# AMY1A – Alpha-amylase 1 in Homo sapiens [P04745]

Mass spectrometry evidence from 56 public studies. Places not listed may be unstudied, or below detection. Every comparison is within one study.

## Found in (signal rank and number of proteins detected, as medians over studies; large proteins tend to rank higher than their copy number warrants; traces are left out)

• saliva | #2 of 500 (10 studies, middle half 1 to 7)
• stool microbiome (microbial community with Homo sapiens) | #3 of 720 (1 study)
• buccal epithelial cells | #5 of 440 (1 study)
• sputum | #7 of 530 (3 studies, 6 to 13)
• upper respiratory tract swabs (Homo sapiens with Severe acute respiratory syndrome coronavirus 2) | #13 of 1200 (1 study)
• municipal wastewater influent (microbial community with Homo sapiens) | #68 of 9000 (1 study)
• dental calculus (microbial community with Homo sapiens) | #16 of 74 (4 studies, 15 to 21)
• gingival crevicular fluid | #81 of 880 (1 study)
• endometrium | #170 of 4000 (1 study)
• dental calculus | #19 of 43 (2 studies, 11 to 27)
• feces (microbial community with Homo sapiens) | #48 of 260 (3 studies, 2 to 99)
• uterine fluid | #170 of 2400 (1 study)
• urine | #160 of 1300 (6 studies, 70 to 330)
• thrombus | #310 of 2300 (1 study)
• gut microbiome (microbial community with Homo sapiens) | #200 of 790 (1 study)
• ocular surface | #320 of 1600 (1 study)
• pancreas | #490 of 2000 (3 studies, 56 to 2500)
• bronchoalveolar lavage fluid | #630 of 2800 (2 studies, 160 to 1100)
• 3D bone model | #1100 of 3300 (1 study)
• thyroid | #1100 of 1900 (1 study)
• placenta barrier model | #2500 of 7000 (1 study)
• pancreatic duct-like organoids | #2300 of 4200 (1 study)
• gingival fibroblasts (Homo sapiens with Human alphaherpesvirus 1) | #2500 of 5200 (1 study)

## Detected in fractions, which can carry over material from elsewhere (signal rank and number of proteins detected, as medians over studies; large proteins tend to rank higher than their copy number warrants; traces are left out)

• wastewater, soluble fraction (Homo sapiens with Sus scrofa with Gallus gallus with Bos taurus with Rattus norvegicus with Mus musculus) | #11 of 620 (1 study)
• bronchoalveolar lavage fluid, depleted of abundant proteins | #21 of 1700 (1 study)
• saliva, extracellular vesicles | #18 of 660 (1 study)
• salivary pellicle, pellicle | #15 of 450 (1 study)
• dental calculus, insoluble fraction (microbial community with Homo sapiens) | #29 of 290 (1 study)
• salivary pellicle, 3-min pellicle | #44 of 350 (1 study)
• T-47D cells, extracellular vesicles | #180 of 690 (1 study)
• blood serum, depleted of abundant proteins | #280 of 1100 (1 study)
• JEG-3 cells, extracellular vesicles | #370 of 1600 (1 study)
• MDA-MB-231 cells, culture medium | #610 of 3000 (1 study)

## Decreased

• neoplastic parenchyma vs histologically healthy acinar parenchyma — microdissected parenchymal regions of pancreas from pancreatic ductal adenocarcinoma patients — 5× (n=9)
• HSV-1 infection 36 h vs 0 h — human gingival fibroblasts cultured in vitro — 2× (n=3)
• HSV-1 infection 48 h vs 0 h — human gingival fibroblasts cultured in vitro — 2.3× (n=3)
• HSV-1 infection 72 h vs 0 h — human gingival fibroblasts cultured in vitro — 1.6× (n=3)
• palbociclib (7 days) vs DMSO — serum-free culture medium of human MDA-MB-231 breast cancer cells — 1.9× (n=3)
• CKD stage 3 vs healthy controls — urine of adult people — 5.5× (n=6)
• CKD stage 5 vs healthy controls — urine of adult people — 22× (n=6)
• CKD stage 5 vs CKD stage 1 — urine of adult people — 5.8× (n=9)
• recipients 4 weeks after transplantation vs donors before transplantation — urine of people in living kidney transplantation — 1.6× (n=23)